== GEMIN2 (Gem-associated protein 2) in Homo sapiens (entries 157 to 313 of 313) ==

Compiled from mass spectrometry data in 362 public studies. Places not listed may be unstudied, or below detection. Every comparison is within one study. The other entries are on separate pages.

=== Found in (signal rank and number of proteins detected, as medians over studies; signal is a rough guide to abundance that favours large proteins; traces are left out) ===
JeKo-1 cells	rank 3800 of 5500 (1 study)
T-ALL cells	rank 4400 of 7500 (1 study)
VL-17A cells	rank 4000 of 6100 (1 study)
HFFF-TERT fibroblasts (Homo sapiens with Vaccinia virus)	rank 4300 of 7200 (1 study)
Huh7 cells (Homo sapiens with MERS coronavirus)	rank 4200 of 6900 (1 study)
telencephalic organoids	rank 3900 of 5900 (1 study)
A549-ACE2 cells (Homo sapiens with Severe acute respiratory syndrome-related coronavirus)	rank 3900 of 5700 (1 study)
SK-MEL-28 cells	rank 5300 of 11000 (1 study)
A375 cells	rank 4100 of 6200 (5 studies, 3100 to 5600)
LNCaP cells	rank 4500 of 7700 (2 studies, 3900 to 5200)
LM2 cells	rank 4500 of 7400 (1 study)
luminal progenitor cells	rank 4000 of 5800 (1 study)
iPSC-derived astrocytes (Homo sapiens with JC polyomavirus)	rank 4600 of 7600 (1 study)
neurons	rank 4000 of 5800 (1 study)
SH-SY5Y cells	rank 4600 of 7500 (6 studies, 3800 to 6000)
MV4-11 cells	rank 4800 of 8400 (2 studies, 4800 to 4900)
HCT116 cells	rank 4400 of 7000 (10 studies, middle half 3600 to 4700)
aortic endothelial cells	rank 4900 of 8600 (1 study)
LS180 cells	rank 5600 of 11000 (1 study)
AsPC-1 cells	rank 4400 of 6700 (1 study)
brain endothelial cells	rank 4900 of 8500 (1 study)
CD34+ hematopoietic stem/progenitor cells	rank 4500 of 7000 (1 study)
iPSC-derived neuronal cells	rank 4700 of 7600 (1 study)
medulloblastoma tumor	rank 4900 of 8300 (1 study)
MCF7 and T47D cells	rank 4600 of 7400 (1 study)
cultured breast cell line	rank 4500 of 6900 (1 study)
KBM-7 cells	rank 4700 of 7500 (1 study)
HT-29 cells	rank 5000 of 8600 (2 studies, 4600 to 5500)
medulloblastoma	rank 4800 of 7700 (2 studies, 4700 to 4800)
U-87 MG cells	rank 4700 of 7400 (1 study)
A673 cells	rank 4400 of 6300 (1 study)
A2780 cells	rank 4800 of 7600 (2 studies, 4200 to 5400)
umbilical vein endothelial cells	rank 4500 of 6700 (1 study)
HUVEC	rank 5200 of 8900 (2 studies, 5000 to 5400)
SNU-423 cells	rank 4500 of 6600 (1 study)
lung endothelial cells	rank 5100 of 8500 (1 study)
hTERT RPE-1 cells	rank 4700 of 7100 (1 study)
kidney endothelial cells	rank 5200 of 8500 (1 study)
NCI-H1568 cells	rank 4700 of 7200 (1 study)
Mast97 cells	rank 5300 of 8700 (1 study)
cancer cell lines	rank 4600 of 6600 (1 study)
TT cells	rank 5100 of 8100 (1 study)
SW1463 cells	rank 5300 of 8600 (1 study)
JJN-3 cells	rank 5300 of 8400 (1 study)
cholangiocytes	rank 4900 of 7500 (1 study)
HT-1080 cells	rank 5300 of 8500 (2 studies, 4900 to 5700)
VCaP cells	rank 4900 of 7100 (1 study)
MAST109 cells	rank 5400 of 8700 (1 study)
Ewing sarcoma cells	rank 5000 of 7300 (1 study)
MCF10A cells	rank 5100 of 7400 (3 studies, 4200 to 5500)
HFFF-TERT fibroblasts (Homo sapiens with human cytomegalovirus)	rank 5100 of 7300 (1 study)
KCNR cells	rank 5600 of 8700 (1 study)
NCI-H929 cells	rank 5500 of 8500 (1 study)
ARPE-19 cells	rank 5500 of 8300 (1 study)
liver endothelial cells	rank 5700 of 8400 (1 study)
cardiac endothelial cells	rank 5800 of 8400 (1 study)
iPSC-derived dopaminergic neurons	rank 6000 of 8800 (1 study)

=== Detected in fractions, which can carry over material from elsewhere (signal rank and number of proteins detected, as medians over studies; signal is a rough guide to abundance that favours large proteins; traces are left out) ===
HEK293 cells, polysome fractions 9-10	rank 300 of 2900 (1 study)
HEK293F cells, sucrose cushion pellet	rank 380 of 2000 (1 study)
HEK293 cells, polysome fractions 11-20	rank 440 of 2300 (1 study)
Huh7 cells, polysomes	rank 320 of 1100 (1 study)
HEK293T cells, microsomes	rank 1000 of 6400 (1 study)
HEK293T cells, extracellular vesicles	rank 1200 of 4200 (1 study)

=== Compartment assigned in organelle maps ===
high-density nucleosol, including ribosome	HCC827 cells, MCF7 cells, NCI-H322 cells, U251 cells
nucleus	U2OS cells, NCI-H1975 cells, NCI-H727 cells

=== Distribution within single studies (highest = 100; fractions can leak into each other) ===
HCC38 cells 100, HCC1143 cells 82, T47D cells 76, SUM149PT cells 74, down to HCC1419 cells 45
induced pluripotent stem cells 100, embryoid bodies 84, foreskin fibroblasts 42
COR-L24 cells 100, KYSE-270 cells 79, TT cells 42, SU.86.86 cells 17
HEK293T cells 100, CAL-33 cells 47, SK-N-AS cells 41, Jurkat cells 38
NCI-H2030 cells 100, MCF7 cells 70, K562 cells 68, NCI-H1975 cells 64, down to A431 cells 36
MIA PaCa-2 cells 100, HPAC cells 95, AsPC-1 cells 49, PANC-1 cells 46, down to Panc 10.05 cells 10
PH5CM-LTb1 cells 100, PH5CH-LTm cells 96, Huh7 cells 64, PH5CH cells 63, down to SNU-182 cells 44
fractions of HEK293T cells: microsomes 100, REEP5-positive ER membrane vesicles 35, whole 32
fractions of HEK293T cells: microsomes 100, SEC61b-positive ER membrane vesicles 27, whole 25

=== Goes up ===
EBV infection (4 days) vs uninfected, in primary B cells isolated from human peripheral blood and cultured: 1.4-fold (n=3)
EBV infection (7 days) vs uninfected, in primary B cells isolated from human peripheral blood and cultured: 1.6-fold (n=3)
EBV infection (14 days) vs uninfected, in primary B cells isolated from human peripheral blood and cultured: 1.7-fold (n=3)
EBV infection (28 days) vs uninfected, in primary B cells isolated from human peripheral blood and cultured: 1.8-fold (n=3)
SARS-CoV-2 infection (24 h) vs mock, in human Calu-3 cells: 1.3-fold (n=3)
development group (neonates and infants) vs children and adults, in brain microvessels isolated from post-mortem human cortex: 1.8-fold (n=10)
5 µM FRB56 vs untreated, in patient-derived GNS166 glioma stem cells cultured as adherent neural stem cell cultures: 1.6-fold (n=4)
chronic heat stress 39 °C for 1 day vs 37 °C, Hsp90β knockout, in human HEK293T cells: 1.9-fold (n=3)
chronic heat stress 39 °C for 4 days vs 37 °C, Hsp90β knockout, in human HEK293T cells: 2-fold (n=3)
iPSC 201B7 vs parental dermal fibroblasts, in human induced pluripotent stem cells 201B7 vs human dermal fibroblasts HDF1388 in culture: 5.8-fold (n=3)
HSV-1 (MOI 1, 5 days) vs mock infection, in human iPSC-derived (KOLF2.1J) neurons differentiated for 21 days: 1.9-fold (n=3)
large cell neuroendocrine carcinoma vs adenocarcinoma, in early-stage non-small cell lung cancer tumours: 1.4-fold (n=10)
TGF-β1 vs untreated, in human LX-2 hepatic stellate cell line lysates: 1.7-fold (n=6)
3T3-L1A-derived extracellular vesicles (2 µg/ml, 48 h) vs untreated, in human MCF-7 breast cancer cells: 1.7-fold (n=9)
long-term estrogen-deprived (LTED) vs parental, both serum-starved and unstimulated, in human MCF7 breast cancer cells: 1.5-fold (n=3)
long-term estrogen-deprived (LTED) cells in their own estrogen-free medium vs parental cells in normal medium, in human MCF7 breast cancer cells: 1.6-fold (n=3)
5 uM brequinar (7 days) vs DMSO, in human PaTu-8902 pancreatic cancer cells: 1.5-fold (n=3)
rosiglitazone vs DMSO (8 days), in in vitro differentiated human SGBS adipocytes: 2-fold (n=3)
10 µM TBBPS vs DMSO (8 days), in in vitro differentiated human SGBS adipocytes: 1.6-fold (n=4)
500 nM decitabine vs untreated, in human SKOV3-IP1 ovarian cancer cells: 1.8-fold (n=3)
Semliki Forest virus infection vs mock, in human THP-1 cells: 1.7-fold (n=4)

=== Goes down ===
gemcitabine (20 nM, 24 h) vs untreated, in human A375 melanoma cells: 2.2-fold (n=3)
14 days of differentiation (PBS) vs undifferentiated, in human neural stem cells differentiated in culture for 14 days vs human neural stem cells in culture: quantified only in undifferentiated (n=3)
gefitinib-resistant HCC827/GR vs parental HCC827, in human HCC827 lung adenocarcinoma cells: 2-fold (n=3)
MRPS27 knockout vs wild type, in human HEK293 cells: 1.5-fold (n=4)
Ngn2-induced neurons (18 days) vs hiPSCs, in human hiPSC-derived Ngn2-induced neurons vs human hiPSCs: 2.3-fold (n=2)
day 8 vs day 0 of neuronal differentiation, in H9 human embryonic stem cells differentiating into induced neurons by NGN2 induction: 1.4-fold (n=2)
day 7 of neuronal induction vs undifferentiated iPSCs, in human iPSC-derived cells carrying doxycycline-inducible NGN2, cultured feeder-free: 1.7-fold (n=3)
day 14 of neuronal induction vs undifferentiated iPSCs, in human iPSC-derived cells carrying doxycycline-inducible NGN2, cultured feeder-free: 2.4-fold (n=3)
day 17 of differentiation vs day 0, in human induced pluripotent stem cells differentiated into keratinocytes in culture: 1.8-fold (n=5)
day 7 of neuronal differentiation vs undifferentiated iPSCs, in human KOLF2.1J iPSCs differentiated into neurons in culture: 3.7-fold (n=5)
day 5 vs day 3 of doxycycline-induced NGN3 differentiation, in human NGN3-inducible iPSC-derived neurons (NGN3m line) differentiated in culture: 1.5-fold (n=3)
day 7 of differentiation vs day 0 iPSCs, in human Ff-I01 iPSCs differentiated into hepatocyte-like cells in 2D culture: 1.4-fold (n=3)
day 9 of differentiation vs day 0 iPSCs, in human Ff-I01 iPSCs differentiated into hepatocyte-like cells in 2D culture: 1.5-fold (n=3)
day 11 of differentiation vs day 0 iPSCs, in human Ff-I01 iPSCs differentiated into hepatocyte-like cells in 2D culture: 1.7-fold (n=3)
day 13 of differentiation vs day 0 iPSCs, in human Ff-I01 iPSCs differentiated into hepatocyte-like cells in 2D culture: 2.4-fold (n=3); this study has 2 more such comparisons
basal-out suspension culture vs Matrigel culture, both in differentiation medium for 6 days, in human jejunal enteroids derived from adult stem cells: 2.9-fold (n=4)
apical-out suspension culture vs Matrigel culture, both in differentiation medium for 6 days, in human jejunal enteroids derived from adult stem cells: 7.7-fold (n=4)
day 15 of differentiation vs day 0, wild type, in human LUHMES cells differentiated towards neurons in culture: 2.3-fold (n=3)
co-culture with neural progenitor cells vs spheroids alone, in human MCF-7 breast cancer cells FACS-sorted from 3D spheroids: 1.7-fold (n=4)
palbociclib (7 days) vs DMSO, in serum-containing medium, in human MDA-MB-231 breast cancer cells: 1.4-fold (n=2)
palbociclib (7 days) vs DMSO, serum-free medium for the last 24 h, in human MDA-MB-231 breast cancer cells: 1.3-fold (n=3)
radioresistant vs parental (radiosensitive), in human MDA-MB-231 triple-negative breast cancer cells: 2-fold (n=3)
100 nM crenolanib vs DMSO control, in human MOLM-14 acute myeloid leukemia cells: 1.6-fold (n=3)
crenolanib plus HPI-1 combination vs DMSO control, in human MOLM-14 acute myeloid leukemia cells: 1.4-fold (n=3)
day 3 vs day 0 of neuronal induction, 2D culture, in human ReNcell neural stem cells differentiated into neurons: 1.6-fold (n=2)
day 8 vs day 0 of neuronal induction, 2D culture, in human ReNcell neural stem cells differentiated into neurons: 1.6-fold (n=2)
day 18 vs day 0 of neuronal induction, 2D culture, in human ReNcell neural stem cells differentiated into neurons: 1.6-fold (n=2)
retinoic acid in 10% FBS for 6 days vs undifferentiated, in human SH-SY5Y neuroblastoma cells: 1.6-fold (n=3)
retinoic acid then retinoic acid plus TPA in 10% FBS for 6 days vs undifferentiated, in human SH-SY5Y neuroblastoma cells: 3.3-fold (n=3)
retinoic acid in 3% FBS for 6 days vs undifferentiated, in human SH-SY5Y neuroblastoma cells: 1.7-fold (n=3)
retinoic acid then retinoic acid plus TPA in 3% FBS for 6 days vs undifferentiated, in human SH-SY5Y neuroblastoma cells: 2-fold (n=3)

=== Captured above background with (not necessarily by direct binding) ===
3xFLAG-AMBRA1 pull-down vs 3xFLAG alone, in anti-FLAG pull-downs from human BT-16 atypical teratoid rhabdoid tumor cells: quantified only in BT16 AMBRA1 (n=5)
biotin labeling vs no biotin, both after bafilomycin A1 pretreatment, in streptavidin pull-downs from human cells expressing miniTurbo-OPTN-GFP: 7.9-fold (n=4)
PIH1D1 BioID vs EGFP BioID, with FBS, in streptavidin pull-downs of BioID-labelled proteins from human Flp-In T-REx 293 cells: quantified only in PIH1D1 FBS (n=3)
PIH1D1 BioID vs EGFP BioID, starvation, in streptavidin pull-downs of BioID-labelled proteins from human Flp-In T-REx 293 cells: quantified only in PIH1D1 starved (n=3)
ARID1A antibody pull-down vs IgG control, in anti-ARID1A co-immunoprecipitations from human HBLAK urothelial cells: quantified only in ARID1A IP (n=3)
wild-type iRhom2-3xHA pull-down vs GFP control, in anti-HA immunoprecipitates from human HEK293 cells stably expressing GFP or HA-tagged mouse iRhom2: quantified only in wild-type iRhom2 (n=3)
wild-type eGFP-FUS co-IP vs FLAG-eGFP control co-IP, in anti-GFP co-IPs from human HEK293T cells expressing eGFP-tagged proteins: quantified only in WT FUS (n=3)
P525L eGFP-FUS co-IP vs FLAG-eGFP control co-IP, in anti-GFP co-IPs from human HEK293T cells expressing eGFP-tagged proteins: quantified only in P525L FUS (n=3)
organic solvent extraction of cross-linked nucleic acid-protein complexes vs total cell lysate, in human 293T cells: 3.6-fold (n=3)
GFP-TRIB3 N-terminal deletion pull-down vs GFP alone, in anti-GFP pull-downs from human HEK293T cells transiently expressing GFP-fusion proteins: 7-fold (n=3)
GFP-TRIB3 C-terminal deletion pull-down vs GFP alone, in anti-GFP pull-downs from human HEK293T cells transiently expressing GFP-fusion proteins: 8.5-fold (n=3)
BirA-SMN vs BirA alone, in streptavidin pull-downs of biotinylated proteins from human HEK293T cells expressing BirA fusions: 14-fold (n=3)
BirA-SMN Y109C vs BirA alone, in streptavidin pull-downs of biotinylated proteins from human HEK293T cells expressing BirA fusions: 14-fold (n=3)
PSMA4-BirA* pull-down vs BirA* alone, in streptavidin pull-downs from human HEK293T (Flp-In T-REx 293) cells with tetracycline-induced expression of the biotin ligase BirA*, grown with biotin: 3.4-fold (n=4)
CEP70 CC1-2 fragment pull-down vs RAF1 control pull-down, in anti-FLAG pull-downs from human HEK293T cells transfected with N-terminal Strep-Flag-tagged constructs: quantified only in CEP70 CC1-2 (n=6)
FLAG-BAD pull-down vs empty vector pull-down, in anti-FLAG pull-downs from human HKE3 colon cancer cells: 5.6-fold (n=6)
probe BG135 pull-down vs control beads, in streptavidin bead pull-downs from lysate of human INA-6 myeloma cells: 21-fold (n=3)
probe BG137 pull-down vs control beads, in streptavidin bead pull-downs from lysate of human INA-6 myeloma cells: 110-fold (n=3)
wild-type FUS-eGFP pull-down vs untargeted control pull-down, in anti-GFP pull-downs from human iPSC-derived neurons: quantified only in FUS WT (n=3)
P525L FUS-eGFP pull-down vs untargeted control pull-down, in anti-GFP pull-downs from human iPSC-derived neurons: quantified only in FUS P525L (n=3)
TurboID-CSN5 with biotin vs without biotin, in streptavidin pull-downs from human RPMI8226 cells expressing TurboID-CSN5: 2.6-fold (n=3)
APEX2-CCNF biotinylation with biotin-phenol vs without biotin-phenol, in streptavidin pull-downs from human SH-SY5Y cells stably expressing myc-APEX2-CCNF: quantified only in with biotin-phenol (n=3)
SLAP-Flag pull-down vs control pull-down, in anti-Flag pull-downs from human SW620 colorectal cancer cells: 3.7-fold (n=3)
FLAG-MRG15 wild type pull-down vs empty vector, no UV, in anti-FLAG pull-downs from human U2OS cells overexpressing N-terminally FLAG-tagged constructs: quantified only in WT no UV (n=2)
FLAG-MRG15 wild type pull-down vs empty vector, 1 h after UV, in anti-FLAG pull-downs from human U2OS cells overexpressing N-terminally FLAG-tagged constructs: quantified only in WT UV (n=2)
ARID1A antibody pull-down vs IgG control, in anti-ARID1A co-immunoprecipitations from human UROtsa urothelial cells: quantified only in ARID1A IP (n=3)

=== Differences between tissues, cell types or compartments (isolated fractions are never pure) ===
fibroblasts vs iPSCs, in Homo sapiens: 2.2-fold lower (n=3)
microsomes vs cell lysate, in human HEK293T cells expressing cleavable epitope-tagged REEP5: 2.9-fold higher (n=3)
microsomes vs cell lysate, in human HEK293T cells expressing cleavable epitope-tagged SEC61b: 3.9-fold higher (n=3)

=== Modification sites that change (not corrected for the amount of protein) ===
S81 phosphorylation (O14893): 10% serum (10 min) vs untreated, in human HaCaT cells: 2.7-fold higher (n=4)
S81 phosphorylation (O14893): 10% serum (10 min) vs untreated, in human MIA PaCa-2 cells: 1.7-fold higher (n=4)